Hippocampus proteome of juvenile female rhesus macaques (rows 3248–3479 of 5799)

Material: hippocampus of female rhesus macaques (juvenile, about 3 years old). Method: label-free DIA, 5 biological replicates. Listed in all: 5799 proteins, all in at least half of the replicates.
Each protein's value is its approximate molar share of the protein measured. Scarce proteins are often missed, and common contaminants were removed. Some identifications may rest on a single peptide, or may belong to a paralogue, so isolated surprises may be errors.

* A0A1D5QCP1	10 ppm
* ARMT1 – Sugar phosphate phosphatase	10 ppm
* GALK1 – Galactokinase	10 ppm
* DKK3 – Dickkopf-related protein 3	10 ppm
* A0A1D5QKA9	10 ppm, detected in 4 of 5
* VPS28 – Vacuolar protein sorting-associated protein 28 homolog	10 ppm
* A0A1D5R2G8	10 ppm, detected in 4 of 5
* F6PV37	10 ppm
* EGK_18241 – Reticulon	10 ppm, detected in 4 of 5
* ADSSL1 – Adenylosuccinate synthetase isozyme 1	10 ppm
* INPP5A – inositol-polyphosphate 5-phosphatase	10 ppm
* TMEM132B – Transmembrane protein 132B	10 ppm
* MLF1 – Myeloid leukemia factor 1	10 ppm
* YIPF5 – Protein YIPF	10 ppm
* EXOC6 – Exocyst complex component	10 ppm
* ANKRD34A – Ankyrin repeat domain 34A	10 ppm
* C1orf163 – Cytochrome c oxidase assembly factor 7	10 ppm
* PLXNB2 – Plexin-B2	10 ppm
* CMPK2 – UMP-CMP kinase 2, mitochondrial	10 ppm
* A0A1D5QZ39	10 ppm
* ARPIN – Arpin	10 ppm
* QNG1 – Queuosine 5'-phosphate N-glycosylase/hydrolase	10 ppm
* CLN8 – CLN8 transmembrane ER and ERGIC protein	10 ppm
* CCDC93 – Coiled-coil domain-containing protein 93	10 ppm
* APBB1 – Amyloid beta protein binding family B member 1	10 ppm
* F6PPY8 – Stimulator of chondrosis 1	10 ppm
* GPT – Alanine aminotransferase 1	10 ppm
* NENF – Neudesin	10 ppm
* MLF2 – Myeloid leukemia factor 2	10 ppm
* MTDH – Metadherin	10 ppm
* EGK_09125 – non-specific serine/threonine protein kinase	10 ppm
* RETREG2 – Reticulophagy regulator family member 2	10 ppm
* EGK_09639 – Elongator complex protein 2	10 ppm
* ANXA3 – Annexin	10 ppm
* EGK_00225 – Serine/threonine-protein kinase mTOR	10 ppm
* NAV1 – Neuron navigator 1	10 ppm
* CACNB3 – Voltage-dependent L-type calcium channel subunit beta-3	10 ppm
* A0A1D5Q088	10 ppm
* BCL2L1 – Bcl-2-like protein 1	10 ppm
* F6WXI6	10 ppm
* EGK_00358 – Leucine zipper protein 1	10 ppm
* A0A1D5REF1	10 ppm
* F7GYA0	10 ppm
* DHRS1 – Dehydrogenase/reductase SDR family member 1	10 ppm
* EGK_05989 – Dr1-associated corepressor	10 ppm
* A0A1D5R6M4	10 ppm
* COX16 – Cytochrome c oxidase assembly protein COX16 homolog, mitochondrial	10 ppm
* EPN3 – Epsin 3	9.9 ppm
* KCNJ6 – G protein-activated inward rectifier potassium channel 2	9.9 ppm
* HCFC1 – Host cell factor 1	9.9 ppm
* PIR – Pirin	9.9 ppm
* A0A1D5RFP2	9.9 ppm
* DCAF8 – Peroxisomal biogenesis factor 19	9.9 ppm
* EGK_04169 – Glycolipid transfer protein	9.9 ppm
* PRR7 – Proline-rich protein 7	9.9 ppm
* MRPS18A – Large ribosomal subunit protein mL66	9.9 ppm
* REEP1 – Receptor expression-enhancing protein	9.9 ppm
* SHOC2 – Leucine-rich repeat protein SHOC-2	9.9 ppm
* F6W2W2	9.9 ppm
* A0A1D5RFJ8	9.9 ppm
* MAGI2 – Membrane-associated guanylate kinase, WW and PDZ domain-containing protein 2	9.8 ppm
* A0A1D5QNH0	9.8 ppm
* MCAT – Malonyl-CoA-acyl carrier protein transacylase, mitochondrial	9.8 ppm
* JAGN1 – Protein jagunal homolog 1	9.8 ppm
* STX16 – Syntaxin-16	9.8 ppm
* GHITM – Growth hormone-inducible transmembrane protein	9.8 ppm
* LRRTM1 – Leucine rich repeat transmembrane neuronal 1	9.8 ppm
* PRPS2 – Ribose-phosphate pyrophosphokinase 2	9.7 ppm
* G3BP1 – Ras GTPase-activating protein-binding protein 1	9.7 ppm
* VPS11 – Vacuolar protein sorting-associated protein 11 homolog	9.7 ppm
* A0A1D5R0J5	9.7 ppm
* A0A1D5Q9Q0	9.7 ppm
* SIAE – Sialate O-acetylesterase	9.7 ppm
* A0A1D5QDL5	9.7 ppm
* A0A1D5R1Y1	9.7 ppm
* GABRA3 – Gamma-aminobutyric acid type A receptor subunit alpha3	9.7 ppm
* EGK_04344 – Acetoacetyl-CoA synthetase	9.7 ppm
* EIF2S2 – Eukaryotic translation initiation factor 2 subunit 2	9.7 ppm
* EGK_08755 – Cytochrome c oxidase assembly factor 3	9.7 ppm
* ADO – 2-aminoethanethiol dioxygenase	9.7 ppm
* HECTD4 – HECT domain E3 ubiquitin protein ligase 4	9.7 ppm
* MRPL37 – Large ribosomal subunit protein mL37	9.7 ppm
* RP2 – Protein XRP2	9.6 ppm
* A0A1D5QZU9	9.6 ppm
* LOC702827 – Gamma-aminobutyric acid receptor-associated protein	9.6 ppm, detected in 4 of 5
* A0A1D5QGP4	9.6 ppm, detected in 4 of 5
* A0A1D5REH6	9.6 ppm
* SLMAP – Sarcolemmal membrane-associated protein	9.6 ppm
* HSD17B11 – Estradiol 17-beta-dehydrogenase 11	9.6 ppm
* PLA2G6 – 85/88 kDa calcium-independent phospholipase A2	9.6 ppm
* PRKAA2 – 5'-AMP-activated protein kinase catalytic subunit alpha-2	9.6 ppm
* A0A1D5RAI3	9.6 ppm
* TTPAL – Alpha-tocopherol transfer protein-like	9.6 ppm
* A0A1D5Q3J7	9.6 ppm
* EGK_11172 – Ig-like domain-containing protein	9.6 ppm
* CENPV – Centromere protein V	9.6 ppm
* MAP7D2 – MAP7 domain containing 2	9.6 ppm
* UBE2R2 – E2 ubiquitin-conjugating enzyme	9.6 ppm
* GCHFR – GTP cyclohydrolase 1 feedback regulatory protein	9.6 ppm
* ERO1A – ERO1-like protein alpha	9.6 ppm
* BGN – Biglycan	9.6 ppm
* ELP1 – Elongator complex protein 1	9.5 ppm
* A0A1D5QXS6	9.5 ppm
* ABCF1 – ATP binding cassette subfamily F member 1	9.5 ppm
* SMYD5 – Protein-lysine N-trimethyltransferase SMYD5	9.5 ppm
* EGK_08123 – Neuroligin-2	9.5 ppm
* PYGL – Alpha-1,4 glucan phosphorylase	9.5 ppm
* A0A1D5Q1E8	9.5 ppm
* F6WRA7	9.5 ppm
* PLEKHA6 – Pleckstrin homology domain containing A6	9.5 ppm
* EGK_11058 – NADP-retinol dehydrogenase	9.5 ppm
* GMPPA – Mannose-1-phosphate guanylyltransferase regulatory subunit alpha	9.5 ppm
* PAG1 – Phosphoprotein membrane anchor with glycosphingolipid microdomains 1	9.5 ppm
* MRPL53 – Large ribosomal subunit protein mL53	9.5 ppm
* A0A1D5R2B1	9.5 ppm
* EGK_14450 – Desmoplakin	9.5 ppm
* DYSF – Dysferlin isoform 7	9.5 ppm
* HDDC2 – HD domain containing 2	9.5 ppm
* A0A1D5R3I0	9.5 ppm
* WARS2 – Tryptophan--tRNA ligase, mitochondrial	9.5 ppm
* A0A1D5Q2M3	9.5 ppm
* TANC1 – Protein TANC1 isoform 1	9.5 ppm
* RGN – Regucalcin	9.5 ppm
* MRPL13 – Large ribosomal subunit protein uL13m	9.5 ppm
* A0A1D5Q8K6	9.5 ppm
* PAK4 – non-specific serine/threonine protein kinase	9.5 ppm
* F7GZF7	9.5 ppm
* MRPL23 – Large ribosomal subunit protein uL23m	9.4 ppm
* NTNG1 – Netrin G1	9.4 ppm
* NTPCR – Cancer-related nucleoside-triphosphatase	9.4 ppm
* ZPR1 – Zinc finger protein ZPR1	9.4 ppm
* DRG2 – Developmentally-regulated GTP-binding protein 2	9.4 ppm
* KTN1 – Kinectin 1	9.4 ppm
* GALK2 – N-acetylgalactosamine kinase	9.4 ppm
* EGK_14658 – E3 ubiquitin-protein ligase PPP1R11	9.4 ppm
* TMED4 – Transmembrane emp24 domain-containing protein 4	9.4 ppm
* NECAP2 – NECAP endocytosis associated 2	9.4 ppm
* F7GRE0	9.4 ppm, detected in 4 of 5
* MRPL47 – Large ribosomal subunit protein uL29m	9.4 ppm
* TRAF6 – TNF receptor-associated factor 6	9.3 ppm
* UBQLN4 – Ubiquilin-4	9.3 ppm
* A0A1D5RF12	9.3 ppm
* PPP2R5A – Serine/threonine-protein phosphatase 2A 56 kDa regulatory subunit	9.3 ppm
* GRM1 – Metabotropic glutamate receptor 1	9.3 ppm
* SERINC1 – Serine incorporator 1	9.3 ppm
* EGK_02890 – Aspartate beta-hydroxylase domain-containing protein 2	9.3 ppm
* A0A1D5QUD4	9.3 ppm
* EGK_04868 – A-kinase anchor 110kDa C-terminal domain-containing protein	9.3 ppm
* S100A10 – Protein S100-A10	9.3 ppm
* ADGRL2 – Adhesion G protein-coupled receptor L2	9.3 ppm
* EGK_06850 – Guanylate cyclase soluble subunit alpha-2	9.3 ppm
* SEC61B – Protein transport protein Sec61 subunit beta	9.3 ppm, detected in 4 of 5
* MROH1 – Maestro heat like repeat family member 1	9.3 ppm
* TMEM55B – Phosphatidylinositol-4,5-bisphosphate 4-phosphatase	9.3 ppm
* COMMD2 – COMM domain containing 2	9.3 ppm
* EGK_05315 – Protein phosphatase 1 regulatory subunit 21	9.3 ppm
* HIP1 – Huntingtin-interacting protein 1	9.3 ppm
* SARM1 – NAD(+) hydrolase SARM1	9.2 ppm
* EGK_10683 – Hormone-sensitive lipase	9.2 ppm
* DCX – Doublecortin	9.2 ppm
* PNPLA8 – Calcium-independent phospholipase A2-gamma	9.2 ppm
* A0A1D5RJN2	9.2 ppm
* BZW2 – eIF5-mimic protein 1	9.2 ppm
* SYAP1 – Synapse-associated protein 1	9.2 ppm
* DDX19A – RNA helicase	9.2 ppm
* SLC35F1 – Solute carrier family 35 member F1	9.2 ppm
* EXOC1 – Exocyst complex component 1	9.2 ppm
* A0A1D5R1Z8	9.2 ppm
* A0A1D5Q0P9	9.2 ppm
* GLG1 – Golgi apparatus protein 1	9.2 ppm
* A0A1D5R0F8	9.2 ppm
* F6RYI5	9.2 ppm
* PDYN – Proenkephalin-B	9.2 ppm
* A0A1D5QKS3	9.2 ppm
* NAA35 – N-alpha-acetyltransferase 35, NatC auxiliary subunit	9.2 ppm
* COA1 – Cytochrome c oxidase assembly factor 1	9.1 ppm
* P2RX7 – P2X purinoceptor	9.1 ppm
* F6PIR9	9.1 ppm
* A0A1D5QTB6	9.1 ppm
* H9ENN3	9.1 ppm
* F6W422	9.1 ppm
* FSD1L – RING-type E3 ubiquitin transferase	9.1 ppm
* PRELP – Prolargin	9.1 ppm
* GABARAPL1 – GABA type A receptor associated protein like 1	9.1 ppm
* ATXN3 – ubiquitinyl hydrolase 1	9.1 ppm
* CTPS2 – CTP synthase	9.1 ppm
* PCDH9 – Protocadherin 9	9.1 ppm
* F7GQR6	9.1 ppm
* MRPL28 – Large ribosomal subunit protein bL28m	9.1 ppm
* A0A1D5Q6L7	9.1 ppm
* SPART – Spartin	9.1 ppm
* CASP3 – Caspase-3	9.1 ppm
* GCLM – Glutamate--cysteine ligase regulatory subunit	9.1 ppm
* SCO1 – Protein SCO1 homolog, mitochondrial	9.1 ppm
* GNAL – Guanine nucleotide-binding protein G(olf) subunit alpha	9 ppm
* ACIN1 – Apoptotic chromatin condensation inducer in the nucleus	9 ppm
* SPHK2 – sphingosine kinase	9 ppm
* MRPS17 – Small ribosomal subunit protein uS17m	9 ppm
* EGK_02132 – Translin-associated protein X	9 ppm
* UBTD2 – Ubiquitin domain containing 2	9 ppm
* FUNDC2 – FUN14 domain-containing protein 2	9 ppm
* ASIC1 – Acid sensing ion channel subunit 1	9 ppm
* KIT – Mast/stem cell growth factor receptor	9 ppm
* F11R – Junctional adhesion molecule A	9 ppm
* BEGAIN – Brain-enriched guanylate kinase-associated protein	9 ppm
* ACOT8 – Acyl-coenzyme A thioesterase 8	9 ppm
* ILDR2 – Immunoglobulin like domain containing receptor 2	9 ppm
* ECSIT – Evolutionarily conserved signaling intermediate in Toll pathway, mitochondrial	9 ppm
* TLK2 – non-specific serine/threonine protein kinase	8.9 ppm
* P2RY12 – Purinergic receptor P2Y12	8.9 ppm
* MORN4 – MORN repeat-containing protein 4	8.9 ppm
* NUBPL – Iron-sulfur cluster transfer protein NUBPL	8.9 ppm
* POMGNT2 – Protein O-linked-mannose beta-1,4-N-acetylglucosaminyltransferase 2	8.9 ppm
* MARCHF5 – E3 ubiquitin-protein ligase MARCHF5	8.9 ppm
* C2orf72 – Uncharacterized protein C2orf72	8.9 ppm, detected in 4 of 5
* SRP68 – Signal recognition particle subunit SRP68	8.9 ppm
* EGK_12150 – 3-oxoacyl-[acyl-carrier-protein] synthase, mitochondrial	8.9 ppm
* F6SMR4	8.9 ppm
* WDR45 – WD repeat domain phosphoinositide-interacting protein 4	8.9 ppm
* A0A1D5Q4G3	8.9 ppm
* MRPL15 – Large ribosomal subunit protein uL15m	8.9 ppm
* DCAF7 – DDB1- and CUL4-associated factor 7	8.9 ppm
* A0A1D5QDZ5	8.9 ppm
* ADGRB2 – Adhesion G protein-coupled receptor B2	8.9 ppm
* KCND2 – A-type voltage-gated potassium channel KCND2	8.9 ppm
* ARHGAP39 – Rho GTPase-activating protein 39	8.9 ppm
* BAG2 – BAG family molecular chaperone regulator 2	8.8 ppm
* DMXL1 – DmX-like protein 1	8.8 ppm
* KCNIP4 – Kv channel-interacting protein 4	8.8 ppm
* DPY30 – Protein dpy-30 homolog	8.8 ppm
* PTPRE – Receptor-type tyrosine-protein phosphatase	8.8 ppm
* GDPGP1 – GDP-D-glucose phosphorylase 1	8.8 ppm